**At3g51950 – Zinc finger CCCH domain-containing protein 46, Arabidopsis thaliana**

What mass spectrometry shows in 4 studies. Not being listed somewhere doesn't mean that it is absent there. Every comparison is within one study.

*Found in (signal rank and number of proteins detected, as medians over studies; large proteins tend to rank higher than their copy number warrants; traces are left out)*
whole plant; rank 2800 of 10000 (1 study)
seedling; rank 3600 of 5800 (1 study)

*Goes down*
lon1-1 mutant vs wild type Col-0, in 8-day-old dark-grown seedlings of Arabidopsis thaliana: 5.5x (n=3)

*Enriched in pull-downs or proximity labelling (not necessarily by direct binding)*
SPL-GFP anti-GFP pull-down vs input, in anti-GFP pull-downs from nuclear extracts of induced inflorescences of Arabidopsis thaliana pSPL:SPL-GFP pAP1:AP1-GR ap1 cal plants at 9 days after induction vs nuclear extracts of induced inflorescences of Arabidopsis thaliana pSPL:SPL-GFP pAP1:AP1-GR ap1 cal plants at 9 days after induction: 3.5x (n=4)